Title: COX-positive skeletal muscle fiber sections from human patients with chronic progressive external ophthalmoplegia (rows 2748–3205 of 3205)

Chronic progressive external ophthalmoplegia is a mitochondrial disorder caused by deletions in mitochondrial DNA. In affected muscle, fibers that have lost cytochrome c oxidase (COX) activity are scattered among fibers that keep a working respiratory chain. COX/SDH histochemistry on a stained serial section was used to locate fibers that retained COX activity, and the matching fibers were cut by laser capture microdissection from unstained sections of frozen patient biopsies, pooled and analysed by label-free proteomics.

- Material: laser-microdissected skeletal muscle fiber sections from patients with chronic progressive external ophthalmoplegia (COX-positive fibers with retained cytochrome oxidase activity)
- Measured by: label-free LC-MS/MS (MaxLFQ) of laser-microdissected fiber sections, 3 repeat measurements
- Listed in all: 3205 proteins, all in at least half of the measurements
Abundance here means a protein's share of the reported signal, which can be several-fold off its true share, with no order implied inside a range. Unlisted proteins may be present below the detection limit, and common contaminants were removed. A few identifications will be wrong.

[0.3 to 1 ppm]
- AASDHPPT [Q9NRN7]
- ABCC9 [O60706]
- ABCE1 [P61221]
- ABHD11 [Q8NFV4]
- ACACA [Q13085]
- ACAD9 [Q9H845]
- ACIN1 [Q9UKV3]
- ACOT9 [Q9Y305]
- ACOX1 [Q15067]
- ACSL4 [O60488]
- AEBP1 [Q8IUX7]
- AFAP1 [Q8N556]
- AKT1S1 [Q96B36]
- AKT2 [P31751]
- ALG1 [Q9BT22]
- ALG2 [Q9H553]
- ALG5 [Q9Y673]
- ALYREF [Q86V81]
- ANKRD28 [O15084]
- ANO10 [Q9NW15]
- ANXA3 [P12429]
- AP1G1 [O43747]
- AP1M1 [Q9BXS5]
- AP2M1 [Q96CW1]
- AP4M1 [O00189]
- AQP4 [P55087]
- ARFGEF1 [Q9Y6D6]
- ARHGAP1 [Q07960]
- ARHGDIB [P52566]
- ARHGEF28 [Q8N1W1]
- ARIH1 [Q9Y4X5]
- ARPC2 [O15144]
- ART3 [Q13508]
- ASPSCR1 [Q9BZE9]
- ATL2 [Q8NHH9]
- BACH1 [O14867]
- BAG2 [O95816]
- BCAM [P50895]
- BCAP31 [P51572]
- BCAT1 [P54687]
- BCS1L [Q9Y276]
- BGN [P21810]
- BMAL1 [O00327]
- C4orf54 [D6RIA3]
- CALD1 [Q05682]
- CAP1 [Q01518]
- CAPN7 [Q9Y6W3]
- CARS1 [P49589]
- CARS2 [Q9HA77]
- CBLB [Q13191]
- CBX3 [Q13185]
- CCDC124 [Q96CT7]
- CCDC25 [Q86WR0]
- CCDC93 [Q567U6]
- CD151 [P48509]
- CD2BP2 [O95400]
- CD99 [P14209]
- CDK1 [P06493]
- CDK16 [Q00536]
- CDK2 [P24941]
- CDON [Q4KMG0]
- CENPB [P07199]
- CENPE [Q02224]
- CEP135 [Q66GS9]
- CEP55 [Q53EZ4]
- CFD [P00746]
- CFH [P08603]
- CHD4 [Q14839]
- CHP1 [Q99653]
- CLIC4 [Q9Y696]
- CLIP2 [Q9UDT6]
- CNN3 [Q15417]
- COL18A1 [P39060]
- COMMD3 [Q9UBI1]
- COPG1 [Q9Y678]
- COQ3 [Q9NZJ6]
- COX15 [Q7KZN9]
- CPA3 [P15088]
- CRK [P46108]
- CROT [Q9UKG9]
- CSDE1 [O75534]
- CSNK2A1/CSNK2A3 [P68400]
- CST3 [P01034]
- CTNNB1 [P35222]
- CTNND1 [O60716]
- CTPS1 [P17812]
- CTR9 [Q6PD62]
- CYFIP1 [Q7L576]
- DBN1 [Q16643]
- DBNL [Q9UJU6]
- DCAF5 [Q96JK2]
- DCTN3 [O75935]
- DDAH2 [O95865]
- DDI2 [Q5TDH0]
- DDX5 [P17844]
- DFFA [O00273]
- DGCR8 [Q8WYQ5]
- DIAPH3 [Q9NSV4]
- DIS3 [Q9Y2L1]
- DLG1 [Q12959]
- DMAP1 [Q9NPF5]
- DNAJA1 [P31689]
- DNAJB6 [O75190]
- DNAJC7 [Q99615]
- DNAJC8 [O75937]
- EBNA1BP2 [Q99848]
- ECHDC3 [Q96DC8]
- EEF2K [O00418]
- EFR3A [Q14156]
- EGFR [P00533]
- EHBP1L1 [Q8N3D4]
- EIF2A [Q9BY44]
- EIF3E [P60228]
- EIF4E [P06730]
- EIF4H [Q15056]
- EMILIN1 [Q9Y6C2]
- ENDOG [Q14249]
- EP400 [Q96L91]
- EPB41L2 [O43491]
- EPHA2 [P29317]
- EPHX2 [P34913]
- ERCC6L [Q2NKX8]
- ERO1A [Q96HE7]
- ERP29 [P30040]
- ESYT2 [A0FGR8]
- ETF1 [P62495]
- EZR [P15311]
- FADS3 [Q9Y5Q0]
- FAM114A2 [Q9NRY5]
- FAM120A [Q9NZB2]
- FAM98B [Q52LJ0]
- FBL [P22087]
- FBLN2 [P98095]
- FILIP1 [Q7Z7B0]
- FLII [Q13045]
- FLOT2 [Q14254]
- FMC1/LUC7L2 [Q96HJ9]
- FMOD [Q06828]
- FMR1 [Q06787]
- FRYL [O94915]
- FUBP1 [Q96AE4]
- FUCA2 [Q9BTY2]
- FXYD5 [Q96DB9]
- G3BP1 [Q13283]
- G6PC3 [Q9BUM1]
- GABARAPL2 [P60520]
- GALNT10 [Q86SR1]
- GARS1 [P41250]
- GART [P22102]
- GCC2 [Q8IWJ2]
- GFPT1 [Q06210]
- GIGYF2 [Q6Y7W6]
- GIPC1 [O14908]
- GK/GK3 [P32189]
- GLG1 [Q92896]
- GLS [O94925]
- GMPR [P36959]
- GMPR2 [Q9P2T1]
- GNAI3 [P08754]
- GNAS [P63092]
- GNS [P15586]
- GPC4 [O75487]
- GSTK1 [Q9Y2Q3]
- HDLBP [Q00341]
- HELLS [Q9NRZ9]
- HERC2 [O95714]
- HIF1AN [Q9NWT6]
- HIKESHI [Q53FT3]
- HNRNPA0 [Q13151]
- HNRNPDL [O14979]
- HNRNPF [P52597]
- HNRNPUL1 [Q9BUJ2]
- HOOK2 [Q96ED9]
- HRAS [P01112]
- HTRA2 [O43464]
- HYCC1 [Q9BYI3]
- HYOU1 [Q9Y4L1]
- IFIT5 [Q13325]
- IGHG3 [P01860]
- ILK [Q13418]
- INPPL1 [O15357]
- IPO7 [O95373]
- ITGA7 [Q13683]
- KANK2 [Q63ZY3]
- KHDRBS1 [Q07666]
- KLC1 [Q07866]
- KNL1 [Q8NG31]
- KPNA1 [P52294]
- LIMA1 [Q9UHB6]
- LMAN2 [Q12907]
- LRRC14B [A6NHZ5]
- LSM14A [Q8ND56]
- MAGED4 [Q96JG8]
- MAGOH/MAGOHB [P61326]
- MAN2B1 [O00754]
- MAP1A [P78559]
- MAPRE1 [Q15691]
- MARS1 [P56192]
- MARS2 [Q96GW9]
- MAVS [Q7Z434]
- MCMBP [Q9BTE3]
- MECP2 [P51608]
- MED23 [Q9ULK4]
- METTL26 [Q96S19]
- MGLL [Q99685]
- MICU1 [Q9BPX6]
- MOV10 [Q9HCE1]
- MPG [P29372]
- MRPL11 [Q9Y3B7]
- MRPL15 [Q9P015]
- MRPL16 [Q9NX20]
- MRPL46 [Q9H2W6]
- MRPL49 [Q13405]
- MRPS10 [P82664]
- MRPS9 [P82933]
- MTO1 [Q9Y2Z2]
- MTRR [Q9UBK8]
- MVP [Q14764]
- MXRA8 [Q9BRK3]
- MYL9 [P24844]
- MYO1B [O43795]
- NAA35 [Q5VZE5]
- NAA50 [Q9GZZ1]
- NARS1 [O43776]
- NASP [P49321]
- NAXD [Q8IW45]
- NCOR2 [Q9Y618]
- NECAP1 [Q8NC96]
- NEMF [O60524]
- NFRKB [Q6P4R8]
- NOP56 [O00567]
- NPLOC4 [Q8TAT6]
- NPM3 [O75607]
- NPR2 [P20594]
- NSUN2 [Q08J23]
- NT5DC1 [Q5TFE4]
- NT5DC2 [Q9H857]
- NUCB2 [P80303]
- NUDT15 [Q9NV35]
- NUDT19 [A8MXV4]
- NUDT9 [Q9BW91]
- NUMA1 [Q14980]
- OAT [P04181]
- OSBPL10 [Q9BXB5]
- OSBPL11 [Q9BXB4]
- OSGEP [Q9NPF4]
- P3H2 [Q8IVL5]
- PAAF1 [Q9BRP4]
- PACSIN2 [Q9UNF0]
- PCNA [P12004]
- PDE4DIP [Q5VU43]
- PDIA4 [P13667]
- PECAM1 [P16284]
- PEX11B [O96011]
- PEX5 [P50542]
- PFAS [O15067]
- PFKP [Q01813]
- PHLDB2 [Q86SQ0]
- PLD2 [O14939]
- PLEKHF1 [Q96S99]
- POFUT1 [Q9H488]
- POLR1A [O95602]
- PPCS [Q9HAB8]
- PPFIBP1 [Q86W92]
- PPIH [O43447]
- PPIL3 [Q9H2H8]
- PPME1 [Q9Y570]
- PPOX [P50336]
- PPP1R10 [Q96QC0]
- PPP1R12A [O14974]
- PPP1R7 [Q15435]
- PPP2R5C [Q13362]
- PSMD14 [O00487]
- PSMF1 [Q92530]
- PTK7 [Q13308]
- PTPN11 [Q06124]
- PTPN23 [Q9H3S7]
- PTPN9 [P43378]
- PUF60 [Q9UHX1]
- PURB [Q96QR8]
- PUS7L [Q9H0K6]
- PWP2 [Q15269]
- PYGB [P11216]
- QSOX2 [Q6ZRP7]
- RABEP2 [Q9H5N1]
- RAD50 [Q92878]
- RALA [P11233]
- RAP1GDS1 [P52306]
- RBM12 [Q9NTZ6]
- RBM25 [P49756]
- RBM3 [P98179]
- RBM33 [Q96EV2]
- RBM4 [Q9BWF3]
- RBM42 [Q9BTD8]
- RBMX [P38159]
- RCN1 [Q15293]
- RELB [Q01201]
- RFT1 [Q96AA3]
- RILP [Q96NA2]
- RIOK3 [O14730]
- RIPK1 [Q13546]
- RNF40 [O75150]
- RPL32 [P62910]
- RPS4Y1 [P22090]
- S100A11 [P31949]
- SACM1L [Q9NTJ5]
- SAP130 [Q9H0E3]
- SARDH [Q9UL12]
- SARS2 [Q9NP81]
- SBF1 [O95248]
- SCO2 [O43819]
- SEC22B [O75396]
- SEC61A1 [P61619]
- SEC63 [Q9UGP8]
- SEPTIN11 [Q9NVA2]
- SERPINH1 [P50454]
- SESN1 [Q9Y6P5]
- SESTD1 [Q86VW0]
- SF3B2 [Q13435]
- SFPQ [P23246]
- SGTA [O43765]
- SH3GLB1 [Q9Y371]
- SHCBP1 [Q8NEM2]
- SIAE [Q9HAT2]
- SLC27A1 [Q6PCB7]
- SLC44A2 [Q8IWA5]
- SMARCA1 [P28370]
- SMARCC2 [Q8TAQ2]
- SMC4 [Q9NTJ3]
- SNRPA [P09012]
- SNRPF [P62306]
- SNU13 [P55769]
- SNX12 [Q9UMY4]
- SNX6 [Q9UNH7]
- SOD3 [P08294]
- SORBS3 [O60504]
- SPARC [P09486]
- SPECC1L [Q69YQ0]
- SPOUT1 [Q5T280]
- SPR [P35270]
- SRI [P30626]
- SRPRA [P08240]
- SRPRB [Q9Y5M8]
- SRRM2 [Q9UQ35]
- SRSF1 [Q07955]
- SRSF6 [Q13247]
- STAC3 [Q96MF2]
- STAT2 [P52630]
- STAT3 [P40763]
- STK39 [Q9UEW8]
- STT3A [P46977]
- SUMO1 [P63165]
- SURF4 [O15260]
- SYMPK [Q92797]
- SYNE3 [Q6ZMZ3]
- TAGLN2 [P37802]
- TARS1 [P26639]
- TBC1D9B [Q66K14]
- TCOF1 [Q13428]
- THBS4 [P35443]
- THRAP3 [Q9Y2W1]
- THUMPD3 [Q9BV44]
- TM9SF3 [Q9HD45]
- TMOD3 [Q9NYL9]
- TMPO [P42166]
- TMX3 [Q96JJ7]
- TNKS1BP1 [Q9C0C2]
- TPGS1 [Q6ZTW0]
- TPP2 [P29144]
- TRIM25 [Q14258]
- TRMT112 [Q9UI30]
- TRMT6 [Q9UJA5]
- TSEN34 [Q9BSV6]
- TSG101 [Q99816]
- TTC1 [Q99614]
- TUBA1C [Q9BQE3]
- TUBG1/TUBG2 [P23258]
- TXNDC9 [O14530]
- TYMS [P04818]
- U2AF2 [P26368]
- UAP1 [Q16222]
- UBL4A [P11441]
- UBR4 [Q5T4S7]
- UBTF [P17480]
- UFL1 [O94874]
- USP47 [Q96K76]
- UTP4 [Q969X6]
- VWF [P04275]
- WASHC4 [Q2M389]
- WDFY1 [Q8IWB7]
- WDR26 [Q9H7D7]
- WDR36 [Q8NI36]
- WDR74 [Q6RFH5]
- WWP1 [Q9H0M0]
- XPNPEP1 [Q9NQW7]
- YARS1 [P54577]
- ZFR [Q96KR1]
- ZNFX1 [Q9P2E3]

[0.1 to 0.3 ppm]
- ANP32A [P39687]
- ANXA4 [P09525]
- AP2S1 [P53680]
- ARCN1 [P48444]
- ARHGAP17 [Q68EM7]
- BZW1 [Q7L1Q6]
- CLPX [O76031]
- DAPK3 [O43293]
- EIF4A3 [P38919]
- ERGIC1 [Q969X5]
- FDXR [P22570]
- GATAD2B [Q8WXI9]
- GMPPB [Q9Y5P6]
- GPAA1 [O43292]
- HGS [O14964]
- HLCS [P50747]
- HSPH1 [Q92598]
- IFI16 [Q16666]
- KHSRP [Q92945]
- LASP1 [Q14847]
- LHPP [Q9H008]
- MAP2K3 [P46734]
- MBOAT2 [Q6ZWT7]
- MEMO1 [Q9Y316]
- MESD [Q14696]
- MPRIP [H0Y2S9]
- MYO1E [Q12965]
- NADK2 [Q4G0N4]
- NSDHL [Q15738]
- NUDC [Q9Y266]
- P4HA2 [O15460]
- PAICS [P22234]
- PAIP1 [Q9H074]
- PGRMC1 [O00264]
- PPP1R12B [O60237]
- PRKCSH [P14314]
- PTPRK [Q15262]
- PUM3 [Q15397]
- RBBP7 [Q16576]
- RBM14 [Q96PK6]
- RBM17 [Q96I25]
- RELA [Q04206]
- SEC24B [O95487]
- SEPTIN7 [Q16181]
- SKP1 [P63208]
- SMYD2 [Q9NRG4]
- SRSF2 [Q01130]
- SSB [P05455]
- TBC1D10A [Q9BXI6]
- TCERG1 [O14776]
- TCF25 [Q9BQ70]
- TIPRL [O75663]
- TOR1AIP2 [Q8NFQ8]
- TRIM28 [Q13263]
- TTC4 [O95801]
- VASP [P50552]
- VCPIP1 [Q96JH7]
- ZC3H13 [Q5T200]

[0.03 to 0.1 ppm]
- HERC1 [Q15751]
- TAF15 [Q92804]